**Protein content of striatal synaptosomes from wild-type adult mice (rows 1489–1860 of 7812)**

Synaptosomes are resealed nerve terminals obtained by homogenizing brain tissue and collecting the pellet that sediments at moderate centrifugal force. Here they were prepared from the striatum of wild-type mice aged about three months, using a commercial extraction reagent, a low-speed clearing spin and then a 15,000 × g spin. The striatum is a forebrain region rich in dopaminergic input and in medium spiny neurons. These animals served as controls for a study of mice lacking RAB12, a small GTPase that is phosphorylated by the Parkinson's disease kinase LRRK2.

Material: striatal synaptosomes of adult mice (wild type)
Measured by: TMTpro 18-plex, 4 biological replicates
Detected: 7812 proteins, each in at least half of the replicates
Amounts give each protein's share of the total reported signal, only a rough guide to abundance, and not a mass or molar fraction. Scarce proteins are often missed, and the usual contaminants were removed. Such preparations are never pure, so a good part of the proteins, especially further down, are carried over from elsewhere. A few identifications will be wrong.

gene	name	abundance (ppm)
Usp7	Ubiquitin carboxyl-terminal hydrolase 7	74
Ube2m	NEDD8-conjugating enzyme Ubc12	74
Anp32a	Acidic leucine-rich nuclear phosphoprotein 32 family member A	74
Alb		74
Ociad2	OCIA domain-containing protein 2	74
Src	Proto-oncogene tyrosine-protein kinase Src	74
Anp32b	Acidic leucine-rich nuclear phosphoprotein 32 family member B	74
Appl1	DCC-interacting protein 13-alpha	74
H4c1	Histone H4	74
Atpaf1	ATP synthase mitochondrial F1 complex assembly factor 1	74
Esd	S-formylglutathione hydrolase	74
Timm44	Mitochondrial import inner membrane translocase subunit TIM44	74
Mthfd1	C-1-tetrahydrofolate synthase, cytoplasmic	73
Tbc1d10b	TBC1 domain family member 10B	73
G6pdx	Glucose-6-phosphate 1-dehydrogenase X	73
G6pd2	Glucose-6-phosphate 1-dehydrogenase 2	73
Fbxo41	F-box only protein 41	73
Dbnl	Drebrin-like protein	73
Timm50	Mitochondrial import inner membrane translocase subunit TIM50	73
Aspa	Aspartoacylase	73
Mfn2	Mitofusin-2	73
Ppp2r5d	Serine/threonine-protein phosphatase 2A 56 kDa regulatory subunit	73
Atp8a2	Phospholipid-transporting ATPase IB	73
Asns	Asparagine synthetase [glutamine-hydrolyzing]	73
Arsb	Arylsulfatase B	73
Mat2a	S-adenosylmethionine synthase isoform type-2	73
Spr	Sepiapterin reductase	73
Sptbn5	Spectrin beta, non-erythrocytic 5	72
Mark3	MAP/microtubule affinity-regulating kinase 3	72
Ptk2b	Protein-tyrosine kinase 2-beta	72
Hnrnpa3	Heterogeneous nuclear ribonucleoprotein A3	72
Adss1	Adenylosuccinate synthetase isozyme 1	72
Itpka	Inositol-trisphosphate 3-kinase A	72
Cmtm5	CKLF-like MARVEL transmembrane domain-containing protein 5	72
Wipf3	WAS/WASL-interacting protein family member 3	72
Arl6ip1	ADP-ribosylation factor-like protein 6-interacting protein 1	72
Atxn10	Ataxin-10	72
Dusp3	Dual specificity protein phosphatase 3	72
Acaca	Acetyl-CoA carboxylase 1	72
Arpc5	Actin-related protein 2/3 complex subunit 5	72
Gdpd1	Lysophospholipase D GDPD1	72
Gspt1	Eukaryotic peptide chain release factor GTP-binding subunit ERF3A	72
Adk	Adenosine kinase	71
Amot	Angiomotin	71
Psmd11	26S proteasome non-ATPase regulatory subunit 11	71
Nap1l4	Nucleosome assembly protein 1-like 4	71
Pck2	Phosphoenolpyruvate carboxykinase [GTP], mitochondrial	71
Psmb1	Proteasome subunit beta type-1	71
Znf365	Protein ZNF365	71
Plxna3	Plexin-A3	71
Stk24	Serine/threonine-protein kinase 24	71
Atad3a	ATPase family AAA domain-containing protein 3A	71
Dnpep	Aspartyl aminopeptidase	71
Ddx1	ATP-dependent RNA helicase DDX1	71
Pdcd6	Programmed cell death protein 6	71
Tmod1	Tropomodulin-1	71
Grb2	Growth factor receptor-bound protein 2	71
Snx2	Sorting nexin-2	71
Fus	RNA-binding protein FUS	70
Htra2	Serine protease HTRA2, mitochondrial	70
Nedd4l	E3 ubiquitin-protein ligase NEDD4-like	70
Fam210a	Protein FAM210A	70
G3bp2	Ras GTPase-activating protein-binding protein 2	70
Eif3a	Eukaryotic translation initiation factor 3 subunit A	70
Septin10	Septin-10	70
Ankrd63	Ankyrin repeat domain-containing protein 63	70
Atl2	Atlastin-2	70
Xpnpep1	Xaa-Pro aminopeptidase 1	70
Nedd4	E3 ubiquitin-protein ligase NEDD4	70
Gm45713	60S ribosomal protein L13a	70
Rps12	40S ribosomal protein S12	70
Acacb	Acetyl-CoA carboxylase 2	69
Stk26	Serine/threonine-protein kinase 26	69
Dip2b	Disco-interacting protein 2 homolog B	69
Tagln	Transgelin	69
Psmb5	Proteasome subunit beta type-5	69
Crat	Carnitine O-acetyltransferase	69
Strap	Serine-threonine kinase receptor-associated protein	69
Slc7a8	Large neutral amino acids transporter small subunit 2	69
Tktl1	Transketolase-like protein 1	69
Strn	Striatin	69
Cntn2	Contactin-2	69
Anxa4	Annexin A4	69
Agpat4	1-acyl-sn-glycerol-3-phosphate acyltransferase delta	69
Kiaa0513	Uncharacterized protein KIAA0513	69
Mark1	Serine/threonine-protein kinase MARK1	69
Sh3kbp1	SH3 domain-containing kinase-binding protein 1	69
Clu	Clusterin	69
Gspt2	Eukaryotic peptide chain release factor GTP-binding subunit ERF3B	68
Kbtbd11	Kelch repeat and BTB domain-containing protein 11	68
Coro6	Coronin-6	68
Rragc	Ras-related GTP-binding protein C	68
Pdk3	[Pyruvate dehydrogenase (acetyl-transferring)] kinase isozyme 3, mitochondrial	68
Rars1	Arginine--tRNA ligase, cytoplasmic	68
Ap3m1	AP-3 complex subunit mu-1	68
Cspg5	Chondroitin sulfate proteoglycan 5	68
Zfp365	Uncharacterized protein	68
Gabra3	Gamma-aminobutyric acid receptor subunit alpha-3	68
Bcap31	B-cell receptor-associated protein 31	68
Abhd12	Lysophosphatidylserine lipase ABHD12	68
Syncrip	Heterogeneous nuclear ribonucleoprotein Q	67
Q8BQ93	Aldehyde dehydrogenase	67
Slc4a8	Electroneutral sodium bicarbonate exchanger 1	67
Dlgap2	Disks large-associated protein 2	67
Aldh3a2	Aldehyde dehydrogenase	67
Gsk3b	Glycogen synthase kinase-3 beta	67
Dip2a	Disco-interacting protein 2 homolog A	67
Vamp7	Vesicle-associated membrane protein 7	67
Rps21	Small ribosomal subunit protein eS21	67
Rheb	GTP-binding protein Rheb	67
Epb41	Protein 4.1	67
Itsn1	Intersectin-1	67
Sort1	Sortilin	67
Aldh1l2	Mitochondrial 10-formyltetrahydrofolate dehydrogenase	67
Ociad1	OCIA domain-containing protein 1	66
Rufy2	RUN and FYVE domain-containing protein 2	66
Rpl13	Large ribosomal subunit protein eL13	66
Slc6a9	Sodium- and chloride-dependent glycine transporter 1	66
Psmb7	Proteasome subunit beta type-7	66
Gabrb2	Gamma-aminobutyric acid receptor subunit beta-2	66
Ppp2r5a	Serine/threonine-protein phosphatase 2A 56 kDa regulatory subunit alpha isoform	66
Rpl7a	Large ribosomal subunit protein eL8	66
Wasl	Actin nucleation-promoting factor WASL	66
Araf	Serine/threonine-protein kinase A-Raf	66
Rpl10	Large ribosomal subunit protein uL16	66
Nif3l1	NIF3-like protein 1	66
Tnpo2	Transportin-2	66
Rpl12	Large ribosomal subunit protein uL11	66
Prkcd	Protein kinase C delta type	65
Acp1	Low molecular weight phosphotyrosine protein phosphatase	65
Aplp2	Amyloid-like protein 2	65
Pip5k1a	Phosphatidylinositol 4-phosphate 5-kinase type-1 alpha	65
Vps45	Vacuolar protein sorting-associated protein 45	65
Set	Protein SET	65
Dctn4	Dynactin subunit 4	65
Exoc8	Exocyst complex component 8	65
Cbr3	Carbonyl reductase [NADPH] 3	65
Thop1	Thimet oligopeptidase	65
Stub1	E3 ubiquitin-protein ligase CHIP	65
Pvalb	Parvalbumin alpha	65
Sult4a1	Sulfotransferase 4A1	65
Rad23a	UV excision repair protein RAD23 homolog A	65
Tf	Serotransferrin	65
Rabl2	Rab-like protein 2A	64
Exoc2	Exocyst complex component 2	64
Cntn4	Contactin-4	64
Arl6ip5	PRA1 family protein 3	64
Epn3	Epsin-3	64
Clip2	CAP-Gly domain-containing linker protein 2	64
Chmp4b	Charged multivesicular body protein 4b	64
Abhd16a	Phosphatidylserine lipase ABHD16A	64
Rpl17	Large ribosomal subunit protein uL22	64
Q3UFD0	Cytochrome c oxidase assembly protein COX16 homolog, mitochondrial	64
Stxbp5	Syntaxin-binding protein 5	64
Twf2	Twinfilin-2	64
Kif3c	Kinesin-like protein KIF3C	64
Praf2	PRA1 family protein 2	63
Oxsr1	Serine/threonine-protein kinase OSR1	63
Dnajb6	DnaJ homolog subfamily B member 6	63
Usp14	Ubiquitin carboxyl-terminal hydrolase 14	63
C2cd2l	Phospholipid transfer protein C2CD2L	63
Serpinb6	Serpin B6	63
Cyld	Ubiquitin carboxyl-terminal hydrolase CYLD	63
Rab30	Ras-related protein Rab-30	63
Agfg2	Arf-GAP domain and FG repeat-containing protein 2	63
Ppp2r5b	Serine/threonine-protein phosphatase 2A 56 kDa regulatory subunit beta isoform	63
Clstn1	Calsyntenin-1	63
Nit1	Deaminated glutathione amidase	63
Akap7	A-kinase anchor protein 7 isoform gamma	63
Synj2bp	Synaptojanin-2-binding protein	63
Raf1	RAF proto-oncogene serine/threonine-protein kinase	63
Rps3	Small ribosomal subunit protein uS3	63
Lgi3	Leucine-rich repeat LGI family member 3	63
Cyp46a1	Cholesterol 24-hydroxylase	63
Gm49804	Predicted gene, 49804	63
Cops3	COP9 signalosome complex subunit 3	63
Me2	NAD-dependent malic enzyme, mitochondrial	62
Phactr4	Phosphatase and actin regulator 4	62
Eif4e	Eukaryotic translation initiation factor 4E	62
Mccc2	Methylcrotonoyl-CoA carboxylase beta chain, mitochondrial	62
Tnc	Tenascin	62
Pde4b	Phosphodiesterase	62
Lypla1	Acyl-protein thioesterase 1	62
Slc18a2	Synaptic vesicular amine transporter	62
Braf	Serine/threonine-protein kinase B-raf	62
Gas7	Growth arrest-specific protein 7	62
Cpne1	Copine-1	62
Rmdn3	Regulator of microtubule dynamics protein 3	62
Wars1	Tryptophan--tRNA ligase, cytoplasmic	62
Jam3	Junctional adhesion molecule C	62
Nceh1	Neutral cholesterol ester hydrolase 1	62
Scrn3	Secernin-3	62
Armc10	Armadillo repeat-containing protein 10	62
Bpnt1	3'(2'),5'-bisphosphate nucleotidase 1	62
Stam	Signal transducing adapter molecule 1	62
Fgfr3	Fibroblast growth factor receptor 3	62
Slc38a3	Sodium-coupled neutral amino acid transporter 3	61
Snd1	Staphylococcal nuclease domain-containing protein 1	61
Srgap3	SLIT-ROBO Rho GTPase-activating protein 3	61
Zkscan16	Zinc finger with KRAB and SCAN domains 16	61
Fkbp4	Peptidyl-prolyl cis-trans isomerase FKBP4	61
Anxa11	Annexin A11	61
Anxa3	Annexin A3	61
Erbin	Erbin	61
SIRP-beta	SIRP-beta B-type	61
Fgfr1	Fibroblast growth factor receptor 1	61
Prrt3	Proline-rich transmembrane protein 3	61
Fmnl3	Formin-like protein 3	61
Acsl4	Long-chain-fatty-acid--CoA ligase 4	61
Gm8251	Predicted gene 8251	61
Gmps	GMP synthase [glutamine-hydrolyzing]	61
Timm9	Mitochondrial import inner membrane translocase subunit Tim9	61
Eea1	Early endosome antigen 1	61
Epn2	MKIAA1065 protein	61
Vbp1	Prefoldin subunit 3	60
Scamp4	Secretory carrier-associated membrane protein 4	60
Psmd8	26S proteasome non-ATPase regulatory subunit 8	60
Adam11	Disintegrin and metalloproteinase domain-containing protein 11	60
Slc25a27	Mitochondrial uncoupling protein 4	60
Kif1b	Kinesin-like protein KIF1B	60
Inpp5a	Inositol polyphosphate-5-phosphatase A	60
Fgfr2	Fibroblast growth factor receptor	60
Klc2	Kinesin light chain	60
Gps1	COP9 signalosome complex subunit 1	60
Pip4k2c	Phosphatidylinositol 5-phosphate 4-kinase type-2 gamma	60
Prkar1b	cAMP-dependent protein kinase type I-beta regulatory subunit	60
Rpl38	Large ribosomal subunit protein eL38	60
Rap1gap2	Rap1 GTPase-activating protein 2	60
Rras2	Ras-related protein R-Ras2	60
Ube2d3	Ubiquitin-conjugating enzyme E2 D3	60
Vps53	Vacuolar protein sorting-associated protein 53 homolog	60
Diaph2	Protein diaphanous homolog 2	59
Inpp4a	Phosphatidylinositol-3,4-bisphosphate 4-phosphatase	59
Kif21b	Kinesin-like protein KIF21B	59
Nedd8	Ubiquitin-like protein NEDD8	59
Creld1	Protein disulfide isomerase Creld1	59
Trio	Triple functional domain protein	59
Necab2	N-terminal EF-hand calcium-binding protein 2	59
Ntrk2	BDNF/NT-3 growth factors receptor	59
Scn10a	Sodium channel protein type 10 subunit alpha	59
Ptpn11	Tyrosine-protein phosphatase non-receptor type 11	59
Plcxd3	PI-PLC X domain-containing protein 3	59
Gng4	Guanine nucleotide-binding protein G(I)/G(S)/G(O) subunit gamma-4	59
Psmc4	26S proteasome regulatory subunit 6B	59
Padi2	Protein-arginine deiminase type-2	59
Prpsap2	Phosphoribosyl pyrophosphate synthase-associated protein 2	59
Ryr2	Ryanodine receptor 2	59
Entpd2	Ectonucleoside triphosphate diphosphohydrolase 2	59
Elmod1	ELMO domain-containing protein 1	59
Aldh9a1	4-trimethylaminobutyraldehyde dehydrogenase	58
Mtmr1	Phosphatidylinositol-3-phosphate phosphatase MTMR1	58
Ranbp1	Ran-specific GTPase-activating protein	58
Plcb4	1-phosphatidylinositol 4,5-bisphosphate phosphodiesterase	58
Slc25a46	Mitochondrial outer membrane protein SLC25A46	58
Csnk1d	Casein kinase I isoform delta	58
Prpsap1	Phosphoribosyl pyrophosphate synthase-associated protein 1	58
Abr	Active breakpoint cluster region-related protein	58
Stx7	Syntaxin-7	58
Bcl2l13	Bcl-2-like protein 13	58
Txnrd1	Thioredoxin reductase 1, cytoplasmic	58
Wapl	Wings apart-like protein homolog	58
Rims1	Regulating synaptic membrane exocytosis protein 1	58
Rock1	Rho-associated protein kinase 1	58
Crk	Adapter molecule crk	58
Exoc7	Exocyst complex component 7	58
Map7d2	MAP7 domain-containing protein 2	58
Ggt7	Glutathione hydrolase 7	57
Blvra	Biliverdin reductase A	57
Nexn	Nexilin	57
Nsfl1c	NSFL1 cofactor p47	57
Focad	Focadhesin	57
Fut8	Alpha-(1,6)-fucosyltransferase	57
Gss	Glutathione synthetase	57
Faah	Fatty-acid amide hydrolase 1	57
Stim1	Stromal interaction molecule 1	57
Csnk2b	Casein kinase II subunit beta	57
Cul4a	Cullin-4A	57
Coro2a	Coronin-2A	57
Eif4g1	Eukaryotic translation initiation factor 4 gamma 1	57
Lamp5	Lysosome-associated membrane glycoprotein 5	56
Map2k4	Dual specificity mitogen-activated protein kinase kinase 4	56
Glod4	Glyoxalase domain-containing protein 4	56
Tmed9	Transmembrane emp24 domain-containing protein 9	56
Cttnbp2	Cortactin-binding protein 2	56
Cd81	CD81 antigen	56
Ckap4	Cytoskeleton-associated protein 4	56
Vps52	Vacuolar protein sorting-associated protein 52 homolog	56
Mgll	Monoglyceride lipase	56
Nmt1	Glycylpeptide N-tetradecanoyltransferase 1	56
Pabpc2	Polyadenylate-binding protein	56
Ube2o	(E3-independent) E2 ubiquitin-conjugating enzyme UBE2O	56
Upf1	Regulator of nonsense transcripts 1	56
Vps26a	Vacuolar protein sorting-associated protein 26A	56
Tprg1l	Tumor protein p63-regulated gene 1-like protein	55
Plaa	Phospholipase A-2-activating protein	55
Setx	Probable helicase senataxin	55
Rwdd1	RWD domain-containing protein 1	55
Ubxn6	UBX domain-containing protein 6	55
Rbbp9	Serine hydrolase RBBP9	55
Kcna6	Potassium voltage-gated channel subfamily A member 6	55
Rps24	Small ribosomal subunit protein eS24	55
Shank2	SH3 and multiple ankyrin repeat domains protein 2	55
Ptges2	Prostaglandin E synthase 2	55
Bcs1l	Mitochondrial chaperone BCS1	55
Rps2	Small ribosomal subunit protein uS5	55
Rab39b	Ras-related protein Rab-39B	55
Cul4b	Cullin-4B	55
D430041D05Rik	RIKEN cDNA D430041D05 gene	55
Ache	Acetylcholinesterase	55
Dbt	Lipoamide acyltransferase component of branched-chain alpha-keto acid dehydrogenase complex, mitochondrial	54
Adap1	ArfGAP with dual PH domains 1	54
Ptk2	Focal adhesion kinase 1	54
Adgrl1	Adhesion G protein-coupled receptor L1	54
Fam171a1	Family with sequence similarity 171, member A1	54
Snx27	Sorting nexin-27	54
Psmb4	Proteasome subunit beta type-4	54
Atp5k	ATP synthase subunit e, mitochondrial	54
Kcnab3	Potassium voltage-gated channel, shaker-related subfamily, beta member 3	54
Gabarap	Gamma-aminobutyric acid receptor-associated protein	54
G3bp1	Ras GTPase-activating protein-binding protein 1	54
Scarb2	Lysosome membrane protein 2	54
Spef2	Sperm flagellar protein 2	54
Eif4a3	Eukaryotic initiation factor 4A-III	54
Emc1	ER membrane protein complex subunit 1	54
Slc9a1	Sodium/hydrogen exchanger 1	54
H1-1	Histone H1.1	54
Ptprn2	Receptor-type tyrosine-protein phosphatase N2	54
Krt20	Keratin, type I cytoskeletal 20	54
Twf1	Twinfilin-1	54
Akt1	RAC-alpha serine/threonine-protein kinase	53
Psmc1	26S proteasome regulatory subunit 4	53
Rps16	Small ribosomal subunit protein uS9	53
Rps10	Small ribosomal subunit protein eS10	53
Ak2	Adenylate kinase 2, mitochondrial	53
Daam2	Disheveled-associated activator of morphogenesis 2	53
Nln	Neurolysin, mitochondrial	53
Ubxn4	UBX domain-containing protein 4	53
Snph	Syntaphilin	53
Ddx3y	ATP-dependent RNA helicase DDX3Y	53
Dgke	Diacylglycerol kinase epsilon	53
Mecp2	Methyl-CpG-binding protein 2	53
Hdlbp	Vigilin	53
Scn1b	Sodium channel regulatory subunit beta-1	53
Wdfy3	WD repeat and FYVE domain-containing protein 3	53
Rps11	Small ribosomal subunit protein uS17	53
Jakmip3	Janus kinase and microtubule-interacting protein 3	53
Ak4	Adenylate kinase 4, mitochondrial	53
Svop	Synaptic vesicle 2-related protein	53
Fry	Protein furry homolog	53
Dync1i2	Cytoplasmic dynein 1 intermediate chain 2	52
Eppk1	Epiplakin	52
Etl4	Enhancer trap locus 4	52
Git1	ARF GTPase-activating protein GIT1	52
Alad	Delta-aminolevulinic acid dehydratase	52
A630010A05Rik	RIKEN cDNA A630010A05 gene	52
Akr7a2	Aflatoxin B1 aldehyde reductase member 2	52
Lancl1	Glutathione S-transferase LANCL1	52
Kctd12b	Potassium channel tetramerisation domain-containing 12b	52
Asah1	Acid ceramidase	52
Alg2	Alpha-1,3/1,6-mannosyltransferase ALG2	52
Gm10653	40S ribosomal protein S2	52
Ccdc177	Coiled-coil domain-containing protein 177	52
Wnk2	Serine/threonine-protein kinase WNK2	52
Ccdc50	Coiled-coil domain-containing protein 50	52
Pitrm1	Presequence protease, mitochondrial	52
Kctd8	BTB/POZ domain-containing protein KCTD8	52
Mccc1	Methylcrotonoyl-CoA carboxylase subunit alpha, mitochondrial	52
Hsd17b4	Peroxisomal multifunctional enzyme type 2	52
Hnrnpr	Heterogeneous nuclear ribonucleoprotein Q	52
H1-4	Histone H1.4	52
Grpel1	GrpE protein homolog 1, mitochondrial	52
Rtcb	RNA-splicing ligase RtcB homolog	52